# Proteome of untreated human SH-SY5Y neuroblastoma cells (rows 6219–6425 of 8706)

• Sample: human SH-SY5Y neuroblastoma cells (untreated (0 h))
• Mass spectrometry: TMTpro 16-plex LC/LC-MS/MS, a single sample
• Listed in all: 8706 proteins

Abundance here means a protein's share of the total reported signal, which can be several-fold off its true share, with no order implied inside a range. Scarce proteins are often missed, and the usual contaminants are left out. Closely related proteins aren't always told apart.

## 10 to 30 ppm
• ADCY3 – Adenylate cyclase type 3
• ALG10 – Dol-P-Glc:Glc(2)Man(9)GlcNAc(2)-PP-Dol alpha-1,2-glucosyltransferase
• AMER3 – APC membrane recruitment protein 3
• ANKRD54 – Ankyrin repeat domain-containing protein 54
• ANO8 – Anoctamin-8
• ARHGAP10 – Rho GTPase-activating protein 10
• ARHGAP39 – Rho GTPase-activating protein 39
• ARL6IP4 – ADP-ribosylation factor-like protein 6-interacting protein 4
• ASCC2 – Activating signal cointegrator 1 complex subunit 2
• ASRGL1_62105449_84aa
• ASXL2 – Putative Polycomb group protein ASXL2
• ATP10A – Phospholipid-transporting ATPase VA
• AVEN – Cell death regulator Aven
• B3GAT3 – Galactosylgalactosylxylosylprotein 3-beta-glucuronosyltransferase 3
• B3KPV9 – Brain-specific angiogenesis inhibitor 1-associated protein 2
• B3KTW7 – cDNA FLJ38880 fis, clone MESAN2015401, highly similar to Homo sapiens ribulose-5-phosphate-epimerase
• B4DJZ7 – cDNA FLJ54009, highly similar to Bardet-Biedl syndrome 1 protein
• B4DXN7 – Receptor protein serine/threonine kinase
• B4E0A1 – Toll-like receptor 9
• BACC1 – BPTF-associated chromatin complex component 1
• BAHD1 – Bromo adjacent homology domain-containing 1 protein
• BANP – Protein BANP
• BLOC1S6 – Biogenesis of lysosome-related organelles complex 1 subunit 6
• BMP2K – BMP-2-inducible protein kinase
• BRWD1 – Bromodomain and WD repeat-containing protein 1
• BUB1 – Mitotic checkpoint serine/threonine-protein kinase BUB1
• C15orf39 – Uncharacterized protein C15orf39
• C19orf25 – UPF0449 protein C19orf25
• C1orf52 – UPF0690 protein C1orf52
• C9orf72 – Guanine nucleotide exchange factor C9orf72
• CANT1 – Soluble calcium-activated nucleotidase 1
• CCDC127 – Coiled-coil domain-containing protein 127
• CCDC14 – Coiled-coil domain-containing protein 14
• CCDC97 – Coiled-coil domain-containing protein 97
• CCPG1 – Cell cycle progression protein 1
• CDC7 – Cell division cycle 7-related protein kinase
• CDK10 – Cyclin-dependent kinase 10
• CDKN1C – Cyclin-dependent kinase inhibitor 1C
• CDR2 – Cerebellar degeneration-related protein 2
• CEP104 – Centrosomal protein of 104 kDa
• CEP120 – Centrosomal protein of 120 kDa
• CEP70 – Centrosomal protein of 70 kDa
• CEP83 – Centrosomal protein of 83 kDa
• CFAP20 – Cilia- and flagella-associated protein 20
• CHN2 – Beta-chimaerin
• CLSTN3 – Calsyntenin-3
• COQ3 – Ubiquinone biosynthesis O-methyltransferase, mitochondrial
• COTL1 – Coactosin-like protein
• CPNE8 – Copine-8
• CRELD2 – Protein disulfide isomerase CRELD2
• CRLF3 – Cytokine receptor-like factor 3
• CRTAC1 – Cartilage acidic protein 1
• CXCR4 – C-X-C chemokine receptor type 4
• DAAM1 – Disheveled-associated activator of morphogenesis 1
• DAPK1 – Death-associated protein kinase 1
• DCP1B – mRNA-decapping enzyme 1B
• DDR2 – Discoidin domain-containing receptor 2
• DENND2A – DENN domain-containing protein 2A
• DKFZp667F1810 – Uncharacterized protein DKFZp667F1810
• DNAJB12 – DnaJ homolog subfamily B member 12
• DNAJC16 – DnaJ homolog subfamily C member 16
• DTNA – Dystrobrevin alpha
• DUSP12 – Dual specificity protein phosphatase 12
• E2F5 – Transcription factor E2F5
• EPB41L3 – Band 4.1-like protein 3
• ETAA1 – Ewing's tumor-associated antigen 1
• FABP6 – Gastrotropin
• FAM110B – Protein FAM110B
• FAM118B – Protein FAM118B
• FAM171A2 – Protein FAM171A2
• FAM204A – Protein FAM204A
• FOXJ2 – Forkhead box protein J2
• FOXJ3 – Forkhead box protein J3
• FOXO3 – Forkhead box protein O3
• FRMD5 – FERM domain-containing protein 5
• GALNS – N-acetylgalactosamine-6-sulfatase
• GEN1 – Flap endonuclease GEN homolog 1
• GFOD1 – Glucose-fructose oxidoreductase domain-containing protein 1
• GLA – Alpha-galactosidase A
• GMEB2 – Glucocorticoid modulatory element-binding protein 2
• GMPPB – Mannose-1-phosphate guanylyltransferase catalytic subunit beta
• GOLPH3L – Golgi phosphoprotein 3-like
• GRID1 – Glutamate receptor ionotropic, delta-1
• HACL1 – 2-hydroxyacyl-CoA lyase 1
• HAUS4 – HAUS augmin-like complex subunit 4
• HEATR6 – HEAT repeat-containing protein 6
• HYI – Putative hydroxypyruvate isomerase
• IFT122 – Intraflagellar transport protein 122 homolog
• INPP1 – Inositol polyphosphate 1-phosphatase
• ISLR2 – Immunoglobulin superfamily containing leucine-rich repeat protein 2
• KANK4 – KN motif and ankyrin repeat domain-containing protein 4
• KIF20A – Kinesin-like protein KIF20A
• KLHL9 – Kelch-like protein 9
• LAMA5 – Laminin subunit alpha-5
• LDLR – Low-density lipoprotein receptor
• LIFR – Leukemia inhibitory factor receptor
• LRRC20 – Leucine-rich repeat-containing protein 20
• MAP3K13 – Mitogen-activated protein kinase kinase kinase 13
• MAP3K21 – Mitogen-activated protein kinase kinase kinase 21
• MAP4K3 – Mitogen-activated protein kinase kinase kinase kinase 3
• MAP9 – Microtubule-associated protein 9
• MAPKAPK5 – MAP kinase-activated protein kinase 5
• MAPKAPK5_112280156_598aa
• MBOAT2 – Membrane-bound glycerophospholipid O-acyltransferase 2
• MCF2L – Guanine nucleotide exchange factor DBS
• MEF2D – Myocyte-specific enhancer factor 2D
• METTL1 – tRNA (guanine-N(7)-)-methyltransferase
• MLLT6 – Protein AF-17
• MLST8 – Target of rapamycin complex subunit LST8
• MRM2 – rRNA methyltransferase 2, mitochondrial
• MSL3 – MSL complex subunit 3
• MTERF2 – Transcription termination factor 2, mitochondrial
• MTERF4 – Transcription termination factor 4, mitochondrial
• MTMR12 – Myotubularin-related protein 12
• MTMR4 – Phosphatidylinositol-3,5-bisphosphate 3-phosphatase MTMR4
• MTMR6 – Phosphatidylinositol-3,5-bisphosphate 3-phosphatase MTMR6
• MTRES1 – Mitochondrial transcription rescue factor 1
• MYBL2 – Myb-related protein B
• MYZAP – Myocardial zonula adherens protein
• NAF1 – H/ACA ribonucleoprotein complex non-core subunit NAF1
• NCAM2 – Neural cell adhesion molecule 2
• NCOA3 – Nuclear receptor coactivator 3
• NFIX – Nuclear factor 1
• NOTCH3 – Neurogenic locus notch homolog protein 3
• NTMT1 – N-terminal Xaa-Pro-Lys N-methyltransferase 1
• NXN – Nucleoredoxin
• OXNAD1 – Oxidoreductase NAD-binding domain-containing protein 1
• OXSM – 3-oxoacyl-[acyl-carrier-protein] synthase, mitochondrial
• PARG – Poly(ADP-ribose) glycohydrolase
• PDLIM7 – PDZ and LIM domain protein 7
• PI4KA – Phosphatidylinositol 4-kinase alpha
• PLD2 – Phospholipase D2
• PLEKHA5 – Pleckstrin homology domain-containing family A member 5
• POLG2 – DNA polymerase subunit gamma-2
• POLR1G – DNA-directed RNA polymerase I subunit RPA34
• PPP1R14B – Protein phosphatase 1, regulatory (Inhibitor) subunit 14B, isoform CRA_a
• PPP1R16A – Protein phosphatase 1 regulatory subunit 16A
• PPP2R3B – Serine/threonine-protein phosphatase 2A regulatory subunit B'' subunit beta
• PRDM15 – PR domain zinc finger protein 15
• PREX1 – Phosphatidylinositol 3,4,5-trisphosphate-dependent Rac exchanger 1 protein
• PRMT9 – Protein arginine N-methyltransferase 9
• PUS7L – Pseudouridylate synthase PUS7L
• Q5ISC7 – Predicted NUP98/PRRX2 fusion protein
• Q6ZNQ5 – DNA helicase
• R3HCC1 – R3H and coiled-coil domain-containing protein 1
• RABIF – Guanine nucleotide exchange factor MSS4
• RAD51 – DNA repair protein RAD51 homolog 1
• RAD51B – DNA repair protein RAD51 homolog 2
• RBL2 – Retinoblastoma-like protein 2
• RBM24 – RNA-binding protein 24
• RIMS2 – Regulating synaptic membrane exocytosis protein 2
• RNF181 – E3 ubiquitin-protein ligase RNF181
• RNF25 – E3 ubiquitin-protein ligase RNF25
• RPS15 – Small ribosomal subunit protein uS19
• RPS19BP1 – Active regulator of SIRT1
• RPS6KA4_64126746_752aa
• RRM2B – Ribonucleoside-diphosphate reductase subunit M2 B
• SELENOS – Selenoprotein S
• SENP2 – Sentrin-specific protease 2
• SERPINF1 – Pigment epithelium-derived factor
• SGF29 – SAGA-associated factor 29
• SINHCAF – SIN3-HDAC complex-associated factor
• SLAIN2 – SLAIN motif-containing protein 2
• SLC44A1 – Choline transporter-like protein 1
• SNAP23 – Synaptosomal-associated protein 23
• SNAPC1 – snRNA-activating protein complex subunit 1
• SPTBN5 – Spectrin beta chain, non-erythrocytic 5
• SRGAP2 – SLIT-ROBO Rho GTPase-activating protein 2
• SRP19 – Signal recognition particle 19 kDa protein
• SSR1 – Translocon-associated protein subunit alpha
• SSX2IP – Afadin- and alpha-actinin-binding protein
• STAM2 – Signal transducing adapter molecule 2
• STON2 – Stonin-2
• SUMF2 – Inactive C-alpha-formylglycine-generating enzyme 2
• SUPT20H – Transcription factor SPT20 homolog
• SYN2 – Synapsin-2
• SYNE1 – Nesprin-1
• TAF2 – Transcription initiation factor TFIID subunit 2
• TBXAS1 – Thromboxane-A synthase
• TSEN2 – tRNA-splicing endonuclease subunit Sen2
• TSPYL1 – Testis-specific Y-encoded-like protein 1
• TUB – Tubby protein homolog
• TUFT1 – Tuftelin
• TYK2 – Non-receptor tyrosine-protein kinase TYK2
• uc003wfo.3 – Homo sapiens zinc finger protein 282 (ZNF282), mRNA.
• UNC13A – Protein unc-13 homolog A
• UQCC1 – Ubiquinol-cytochrome c reductase complex assembly factor 1
• USP28 – Ubiquitin carboxyl-terminal hydrolase 28
• USP33 – Ubiquitin carboxyl-terminal hydrolase 33
• USP38 – Ubiquitin carboxyl-terminal hydrolase 38
• USP40 – Ubiquitin carboxyl-terminal hydrolase 40
• VAV3 – VAV3
• VPS41 – Vacuolar protein sorting-associated protein 41 homolog
• WDR25 – WD repeat-containing protein 25
• WDR83 – WD repeat domain-containing protein 83
• YDJC – Carbohydrate deacetylase
• ZBED1 – E3 SUMO-protein ligase ZBED1
• ZBTB47 – Zinc finger and BTB domain-containing protein 47
• ZBTB48 – Zinc finger and BTB domain-containing protein 48
• ZBTB8OS – Protein archease
• ZFP64 – Zinc finger protein 64
• ZFP90 – Zinc finger protein 90 homolog
• ZFPM1 – Zinc finger protein ZFPM1
• ZNF320 – Zinc finger protein 320
• ZNF35 – Zinc finger protein 35
• ZNF362 – Zinc finger protein 362
• ZSCAN25 – Zinc finger and SCAN domain-containing protein 25